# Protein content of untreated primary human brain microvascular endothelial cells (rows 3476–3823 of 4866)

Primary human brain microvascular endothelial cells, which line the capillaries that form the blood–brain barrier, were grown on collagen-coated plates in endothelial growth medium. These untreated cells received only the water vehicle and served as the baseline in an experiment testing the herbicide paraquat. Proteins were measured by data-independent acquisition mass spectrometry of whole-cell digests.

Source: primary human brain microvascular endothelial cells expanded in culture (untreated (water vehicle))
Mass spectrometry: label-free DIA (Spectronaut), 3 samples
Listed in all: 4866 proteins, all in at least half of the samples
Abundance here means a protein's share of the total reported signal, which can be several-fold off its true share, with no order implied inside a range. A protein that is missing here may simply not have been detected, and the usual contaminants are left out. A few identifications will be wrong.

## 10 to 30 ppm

| gene | description |
| --- | --- |
| AASS | Alpha-aminoadipic semialdehyde synthase, mitochondrial |
| ABRAXAS2 | BRISC complex subunit Abraxas 2 |
| ACAD8 | Isobutyryl-CoA dehydrogenase, mitochondrial |
| AGO2 | Protein argonaute-2 |
| ALG5 | Dolichyl-phosphate beta-glucosyltransferase |
| AP5Z1 | AP-5 complex subunit zeta-1 |
| APIP | Methylthioribulose-1-phosphate dehydratase |
| BCL2L1 | Bcl-2-like protein 1 |
| BRCC3 | Lys-63-specific deubiquitinase BRCC36 |
| CARMIL1 | F-actin-uncapping protein LRRC16A |
| CCDC25 | Coiled-coil domain-containing protein 25 |
| CCDC51 | Mitochondrial potassium channel |
| CCDC92 | Coiled-coil domain-containing protein 92 |
| CD320 | CD320 antigen |
| CD81 | CD81 antigen |
| CDC40 | Pre-mRNA-processing factor 17 |
| CDKN2AIP | CDKN2A-interacting protein |
| CENPT | Centromere protein T |
| CHRNE | Acetylcholine receptor subunit epsilon |
| CHTOP | Chromatin target of PRMT1 protein |
| CNOT2 | CCR4-NOT transcription complex subunit 2 |
| COMMD8 | COMM domain-containing protein 8 |
| CRELD1 | Protein disulfide isomerase CRELD1 |
| CRIM1 | Cysteine-rich motor neuron 1 protein |
| CRLF3 | Cytokine receptor-like factor 3 |
| CSNK1G3 | Casein kinase I isoform gamma-3 |
| CTSL | Procathepsin L |
| CYP20A1 | Cytochrome P450 20A1 |
| DCTN5 | Dynactin subunit 5 |
| DCUN1D1 | DCN1-like protein 1 |
| DCUN1D3 | DCN1-like protein 3 |
| DDX41 | Probable ATP-dependent RNA helicase DDX41 |
| DNAJB12 | DnaJ homolog subfamily B member 12 |
| EIF4E2 | Eukaryotic translation initiation factor 4E type 2 |
| EIF4EBP1 | Eukaryotic translation initiation factor 4E-binding protein 1 |
| EPN2 | Epsin-2 |
| ERGIC3 | Endoplasmic reticulum-Golgi intermediate compartment protein 3 |
| ERI3 | ERI1 exoribonuclease 3 |
| EXOSC9 | Exosome complex component RRP45 |
| FAM96A |  |
| FBXO30 | F-box only protein 30 |
| FLI1 | Friend leukemia integration 1 transcription factor |
| FNBP1L | Formin-binding protein 1-like |
| GCC2 | GRIP and coiled-coil domain-containing protein 2 |
| GDE1 | Glycerophosphodiester phosphodiesterase 1 |
| GET4 | Golgi to ER traffic protein 4 homolog |
| GLRX5 | Glutaredoxin-related protein 5, mitochondrial |
| GM2A | Ganglioside GM2 activator |
| GOLGA1 | Golgin subfamily A member 1 |
| GRAMD1A | Protein Aster-A |
| GSTM1 | Glutathione S-transferase Mu 1 |
| GTF2A2 | Transcription initiation factor IIA subunit 2 |
| GTF2H2C | General transcription factor IIH subunit 2-like protein |
| HACE1 | E3 ubiquitin-protein ligase HACE1 |
| HARS2 | Histidine--tRNA ligase, mitochondrial |
| HINT2 | Adenosine 5'-monophosphoramidase HINT2 |
| HMGA2 | High mobility group protein HMGI-C |
| HSD17B11 | Estradiol 17-beta-dehydrogenase 11 |
| HSPA13 | Heat shock 70 kDa protein 13 |
| IFT74 | Intraflagellar transport protein 74 homolog |
| IGFBP7 | Insulin-like growth factor-binding protein 7 |
| IMP3 | U3 small nucleolar ribonucleoprotein protein IMP3 |
| INA | Alpha-internexin |
| IVNS1ABP | Influenza virus NS1A-binding protein |
| L3HYPDH | Trans-3-hydroxy-L-proline dehydratase |
| LACTB2 | Endoribonuclease LACTB2 |
| LGALS9B/LGALS9C | Galectin-9B |
| LIG4 | DNA ligase 4 |
| LIMD1 | LIM domain-containing protein 1 |
| LYN | Tyrosine-protein kinase Lyn |
| LYRM4 | LYR motif-containing protein 4 |
| MAP3K2 | Mitogen-activated protein kinase kinase kinase 2 |
| MBD2 | Methyl-CpG-binding domain protein 2 |
| MCC | Colorectal mutant cancer protein |
| MED16 | Mediator of RNA polymerase II transcription subunit 16 |
| METTL3 | N(6)-adenosine-methyltransferase catalytic subunit METTL3 |
| MMP2 | 72 kDa type IV collagenase |
| MOB2 | MOB kinase activator 2 |
| MPDZ | Multiple PDZ domain protein |
| MRPL20 | Large ribosomal subunit protein bL20m |
| MVB12A | Multivesicular body subunit 12A |
| NARS2 | Asparaginyl-tRNA synthetase |
| NCOR2 | Nuclear receptor corepressor 2 |
| NDRG4 | Protein NDRG4 |
| NDUFA11 | NADH dehydrogenase [ubiquinone] 1 alpha subcomplex subunit 11 |
| NF2 | Merlin |
| NFYB | Nuclear transcription factor Y subunit beta |
| NISCH | Nischarin |
| NKRF | NF-kappa-B-repressing factor |
| NOL9 | Polynucleotide 5'-hydroxyl-kinase NOL9 |
| NOP10 | H/ACA ribonucleoprotein complex subunit 3 |
| NOVA1 | RNA-binding protein Nova-1 |
| NQO2 | Ribosyldihydronicotinamide dehydrogenase [quinone] |
| NSA2 | Ribosome biogenesis protein NSA2 homolog |
| PDLIM2 | PDZ and LIM domain protein 2 |
| PHIP | PH-interacting protein |
| PHKB | Phosphorylase b kinase regulatory subunit beta |
| POLR1D |  |
| POLR2H | DNA-directed RNA polymerases I, II, and III subunit RPABC3 |
| PPIL3 | Peptidyl-prolyl cis-trans isomerase-like 3 |
| PPL | Periplakin |
| PPM1A | Protein phosphatase 1A |
| PPM1B | Protein phosphatase 1B |
| PPP1R21 | Protein phosphatase 1 regulatory subunit 21 |
| PPP4R2 | Serine/threonine-protein phosphatase 4 regulatory subunit 2 |
| PPP6R2 | Serine/threonine-protein phosphatase 6 regulatory subunit 2 |
| PRKD1 | Serine/threonine-protein kinase D1 |
| PTDSS2 | Phosphatidylserine synthase 2 |
| PTPRA | Receptor-type tyrosine-protein phosphatase alpha |
| PTPRK | Receptor-type tyrosine-protein phosphatase kappa |
| PYCR3 | Pyrroline-5-carboxylate reductase 3 |
| RAB5A | Ras-related protein Rab-5A |
| RABGGTB | Geranylgeranyl transferase type-2 subunit beta |
| RAF1 | RAF proto-oncogene serine/threonine-protein kinase |
| RBMS2 | RNA-binding motif, single-stranded-interacting protein 2 |
| RDH13 | Retinol dehydrogenase 13 |
| RPGRIP1 | X-linked retinitis pigmentosa GTPase regulator-interacting protein 1 |
| SAT2 | Thialysine N-epsilon-acetyltransferase |
| SCPEP1 | Retinoid-inducible serine carboxypeptidase |
| SELENOO | Protein adenylyltransferase SelO, mitochondrial |
| SELENOT | Thioredoxin reductase-like selenoprotein T |
| SH3D19 | SH3 domain-containing protein 19 |
| SH3KBP1 | SH3 domain-containing kinase-binding protein 1 |
| SHOC2 | Leucine-rich repeat protein SHOC-2 |
| SIRT2 | NAD-dependent protein deacetylase sirtuin-2 |
| SKP2 | S-phase kinase-associated protein 2 |
| SLC25A20 | Mitochondrial carnitine/acylcarnitine carrier protein |
| SLC2A3 | Solute carrier family 2, facilitated glucose transporter member 3 |
| SLC43A3 | Equilibrative nucleobase transporter 1 |
| SMARCB1 | SWI/SNF-related matrix-associated actin-dependent regulator of chromatin subfamily B member 1 |
| SMARCC1 | SWI/SNF complex subunit SMARCC1 |
| SMNDC1 | Survival of motor neuron-related-splicing factor 30 |
| SPC24 | Kinetochore protein Spc24 |
| SRXN1 | Sulfiredoxin-1 |
| SSSCA1 |  |
| STAT2 | Signal transducer and activator of transcription 2 |
| STIM1 | Stromal interaction molecule 1 |
| TAF9B | Transcription initiation factor TFIID subunit 9B |
| TAP1 | Antigen peptide transporter 1 |
| TBL1X | F-box-like/WD repeat-containing protein TBL1X |
| TCF25 | Ribosome quality control complex subunit TCF25 |
| TMA16 | Translation machinery-associated protein 16 |
| TMEM70 | Transmembrane protein 70, mitochondrial |
| TMX2 | Thioredoxin-related transmembrane protein 2 |
| TNPO2 | Transportin-2 |
| TNS3 | Tensin-3 |
| TSC22D2 | TSC22 domain family protein 2 |
| TTF2 | Transcription termination factor 2 |
| UBE2G2 | Ubiquitin-conjugating enzyme E2 G2 |
| UBFD1 | Ubiquitin domain-containing protein UBFD1 |
| UFSP2 | Ufm1-specific protease 2 |
| UNC119 | Protein unc-119 homolog A |
| UPP1 | Uridine phosphorylase 1 |
| VAV2 | Guanine nucleotide exchange factor VAV2 |
| WLS | Protein wntless homolog |
| XIAP | E3 ubiquitin-protein ligase XIAP |
| ZC3HAV1L | Zinc finger CCCH-type antiviral protein 1-like |
| ZDHHC13 | Palmitoyltransferase ZDHHC13 |

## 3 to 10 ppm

| gene | description |
| --- | --- |
| AAGAB | Alpha- and gamma-adaptin-binding protein p34 |
| AATF | Protein AATF |
| ABCB11 | Bile salt export pump |
| ABCC4 | ATP-binding cassette sub-family C member 4 |
| ABLIM3 | Actin-binding LIM protein 3 |
| ABT1 | Activator of basal transcription 1 |
| ACSF2 | Medium-chain acyl-CoA ligase ACSF2, mitochondrial |
| ADO | 2-aminoethanethiol dioxygenase |
| AGO3 | Protein argonaute-3 |
| AGPAT1 | 1-acyl-sn-glycerol-3-phosphate acyltransferase alpha |
| AHCTF1 | Protein ELYS |
| AK4 | Adenylate kinase 4, mitochondrial |
| APAF1 | Apoptotic protease-activating factor 1 |
| APH1A | Gamma-secretase subunit APH-1A |
| APOBEC3B | DNA dC->dU-editing enzyme APOBEC-3B |
| ARL8A | ADP-ribosylation factor-like protein 8A |
| ARMC10 | Armadillo repeat-containing protein 10 |
| ARMCX2 | Armadillo repeat-containing X-linked protein 2 |
| ARSB | Arylsulfatase B |
| ARVCF | Splicing regulator ARVCF |
| ASCC1 | Activating signal cointegrator 1 complex subunit 1 |
| ATP11C | Phospholipid-transporting ATPase IG |
| ATP8B1 | Phospholipid-transporting ATPase IC |
| ATPAF2 | ATP synthase mitochondrial F1 complex assembly factor 2 |
| ATXN3 | Ataxin-3 |
| B4GALT1 | Beta-1,4-galactosyltransferase 1 |
| BCKDHA | 2-oxoisovalerate dehydrogenase subunit alpha, mitochondrial |
| BST1 | ADP-ribosyl cyclase/cyclic ADP-ribose hydrolase 2 |
| BTAF1 | TATA-binding protein-associated factor 172 |
| C19orf25 | UPF0449 protein C19orf25 |
| C9orf64 |  |
| CAMSAP2 | Calmodulin-regulated spectrin-associated protein 2 |
| CD276 | CD276 antigen |
| CDK18 | Cyclin-dependent kinase 18 |
| CHM | Rab proteins geranylgeranyltransferase component A 1 |
| CHMP7 | Charged multivesicular body protein 7 |
| CHTF18 | Chromosome transmission fidelity protein 18 homolog |
| CIRBP | Cold-inducible RNA-binding protein |
| CLDN11 | Claudin-11 |
| CLN5 | Bis(monoacylglycero)phosphate synthase CLN5 |
| COA6 | Cytochrome c oxidase assembly factor 6 homolog |
| COG8 | Conserved oligomeric Golgi complex subunit 8 |
| COMMD4 | COMM domain-containing protein 4 |
| CUX1 |  |
| CWC27 | Spliceosome-associated protein CWC27 homolog |
| CXorf38 | Uncharacterized protein CXorf38 |
| DBR1 | Lariat debranching enzyme |
| DDX51 | ATP-dependent RNA helicase DDX51 |
| DEGS1 | Sphingolipid delta(4)-desaturase DES1 |
| DENND4C | DENN domain-containing protein 4C |
| DOLPP1 | Dolichyldiphosphatase 1 |
| DPCD | Protein DPCD |
| DPF2 | Zinc finger protein ubi-d4 |
| ERAL1 | GTPase Era, mitochondrial |
| ERCC6 |  |
| EXD2 | Exonuclease 3'-5' domain-containing protein 2 |
| EXOSC8 | Exosome complex component RRP43 |
| FAM192A |  |
| FAM91A1 | Protein FAM91A1 |
| FDX1 | Adrenodoxin, mitochondrial |
| FLAD1 | FAD synthase |
| FRMD8 | FERM domain-containing protein 8 |
| GINS2 | DNA replication complex GINS protein PSF2 |
| GINS3 | DNA replication complex GINS protein PSF3 |
| GLT8D1 | Glycosyltransferase 8 domain-containing protein 1 |
| GNB1L | Guanine nucleotide-binding protein subunit beta-like protein 1 |
| GNE | Bifunctional UDP-N-acetylglucosamine 2-epimerase/N-acetylmannosamine kinase |
| GNPAT | Dihydroxyacetone phosphate acyltransferase |
| GPC1 | Glypican-1 |
| GTF2E1 | General transcription factor IIE subunit 1 |
| HDAC6 | Protein deacetylase HDAC6 |
| HDHD2 | Haloacid dehalogenase-like hydrolase domain-containing protein 2 |
| HSF1 | Heat shock factor protein 1 |
| IGFBP4 | Insulin-like growth factor-binding protein 4 |
| ISCU | Iron-sulfur cluster assembly enzyme ISCU |
| ITFG1 | T-cell immunomodulatory protein |
| ITPA | Inosine triphosphate pyrophosphatase |
| KANK2 | KN motif and ankyrin repeat domain-containing protein 2 |
| KIAA2013 | Uncharacterized protein KIAA2013 |
| KIDINS220 | Kinase D-interacting substrate of 220 kDa |
| KLHL4 | Kelch-like protein 4 |
| KPNA1 | Importin subunit alpha-5 |
| KTI12 | Protein KTI12 homolog |
| LARP7 | La-related protein 7 |
| LRP10 | Low-density lipoprotein receptor-related protein 10 |
| LRWD1 | Leucine-rich repeat and WD repeat-containing protein 1 |
| LSM12 | Protein LSM12 |
| LZTFL1 | Leucine zipper transcription factor-like protein 1 |
| LZTR1 | Leucine-zipper-like transcriptional regulator 1 |
| MAN2C1 | Alpha-mannosidase 2C1 |
| MAX | Protein max |
| MCAT | Malonyl-CoA-acyl carrier protein transacylase, mitochondrial |
| MDC1 | Mediator of DNA damage checkpoint protein 1 |
| MEN1 | Menin |
| MFN1 | Mitofusin-1 |
| MICAL2 | [F-actin]-monooxygenase MICAL2 |
| MOCS2 |  |
| MRPS26 | Small ribosomal subunit protein mS26 |
| MSH3 | DNA mismatch repair protein Msh3 |
| MTMR12 | Myotubularin-related protein 12 |
| MVK | Mevalonate kinase |
| NAV1 | Neuron navigator 1 |
| NBN | Nibrin |
| NCOR1 | Nuclear receptor corepressor 1 |
| NDUFA6 | NADH dehydrogenase [ubiquinone] 1 alpha subcomplex subunit 6 |
| NDUFAF7 | Protein arginine methyltransferase NDUFAF7, mitochondrial |
| NDUFB1 | NADH dehydrogenase [ubiquinone] 1 beta subcomplex subunit 1 |
| NFKB2 | Nuclear factor NF-kappa-B p100 subunit |
| NFS1 | Cysteine desulfurase |
| NFYC | Nuclear transcription factor Y subunit gamma |
| NOP14 | Nucleolar protein 14 |
| NOTCH1 | Neurogenic locus notch homolog protein 1 |
| NT5C3B | 7-methylguanosine phosphate-specific 5'-nucleotidase |
| NUDT1 | Oxidized purine nucleoside triphosphate hydrolase |
| OCRL | Inositol polyphosphate 5-phosphatase OCRL |
| OLFML3 | Olfactomedin-like protein 3 |
| OSBPL10 | Oxysterol-binding protein-related protein 10 |
| PARN | Poly(A)-specific ribonuclease PARN |
| PEAK1 | Inactive tyrosine-protein kinase PEAK1 |
| PEX19 | Peroxisomal biogenesis factor 19 |
| PHAX | Phosphorylated adapter RNA export protein |
| PLXNB2 | Plexin-B2 |
| POLA2 | DNA polymerase alpha subunit B |
| POP4 | Ribonuclease P protein subunit p29 |
| PPIF | Peptidyl-prolyl cis-trans isomerase F, mitochondrial |
| PPP1R9B | Neurabin-2 |
| PRKCD | Protein kinase C delta type |
| PTPN9 | Tyrosine-protein phosphatase non-receptor type 9 |
| PURA | Transcriptional activator protein Pur-alpha |
| PXMP2 | Peroxisomal membrane protein 2 |
| PYGM | Glycogen phosphorylase, muscle form |
| QRICH1 | Transcriptional regulator QRICH1 |
| RAB12 | Ras-related protein Rab-12 |
| RABEPK | Rab9 effector protein with kelch motifs |
| RABGAP1L |  |
| RALGAPA2 | Ral GTPase-activating protein subunit alpha-2 |
| RCOR3 | REST corepressor 3 |
| REEP6 | Receptor expression-enhancing protein 6 |
| RETREG3 | Reticulophagy regulator 3 |
| RIOK3 | Serine/threonine-protein kinase RIO3 |
| RIPK1 | Receptor-interacting serine/threonine-protein kinase 1 |
| RNF214 | RING finger protein 214 |
| RPRD1A | Regulation of nuclear pre-mRNA domain-containing protein 1A |
| RPTOR | Regulatory-associated protein of mTOR |
| RRP1B | Ribosomal RNA processing protein 1 homolog B |
| RUFY2 | RUN and FYVE domain-containing protein 2 |
| SDF2L1 | Stromal cell-derived factor 2-like protein 1 |
| SEL1L | Protein sel-1 homolog 1 |
| SENP3 | Sentrin-specific protease 3 |
| SMG9 | Nonsense-mediated mRNA decay factor SMG9 |
| SRR | Serine racemase |
| STK38L | Serine/threonine-protein kinase 38-like |
| STK39 | STE20/SPS1-related proline-alanine-rich protein kinase |
| STX6 | Syntaxin-6 |
| TAB1 | TGF-beta-activated kinase 1 and MAP3K7-binding protein 1 |
| TAOK3 | Serine/threonine-protein kinase TAO3 |
| TBC1D22A | TBC1 domain family member 22A |
| TBC1D24 | TBC1 domain family member 24 |
| TBC1D2B | TBC1 domain family member 2B |
| TERF2 | Telomeric repeat-binding factor 2 |
| TGFBRAP1 | Transforming growth factor-beta receptor-associated protein 1 |
| TJAP1 | Tight junction-associated protein 1 |
| TLDC1 |  |
| TLK1 | Serine/threonine-protein kinase tousled-like 1 |
| TOE1 | Target of EGR1 protein 1 |
| TP53BP2 | Apoptosis-stimulating of p53 protein 2 |
| TRAM1 | Translocating chain-associated membrane protein 1 |
| TRAPPC12 | Trafficking protein particle complex subunit 12 |
| TRIM32 | E3 ubiquitin-protein ligase TRIM32 |
| TRIM5 | Tripartite motif-containing protein 5 |
| TRRAP | Transformation/transcription domain-associated protein |
| TSC2 | Tuberin |
| TSC22D1 | TSC22 domain family protein 1 |
| TTC27 | Tetratricopeptide repeat protein 27 |
| TTC28 | Tetratricopeptide repeat protein 28 |
| TTI1 | TELO2-interacting protein 1 homolog |
| TWISTNB |  |
| UBE2A | Ubiquitin-conjugating enzyme E2 A |
| UBE2J1 | Ubiquitin-conjugating enzyme E2 J1 |
| UBE2L6 | Ubiquitin/ISG15-conjugating enzyme E2 L6 |
| UBE2T | Ubiquitin-conjugating enzyme E2 T |
| UCKL1 | Uridine-cytidine kinase-like 1 |
| VCPIP1 | Deubiquitinating protein VCPIP1 |
| VPS39 | Vam6/Vps39-like protein |
| WDR74 | WD repeat-containing protein 74 |
| WIZ | Protein Wiz |
| WTAP | Pre-mRNA-splicing regulator WTAP |
| YIPF3 | Protein YIPF3 |
| ZFPL1 | Zinc finger protein-like 1 |
| ZFYVE16 | Zinc finger FYVE domain-containing protein 16 |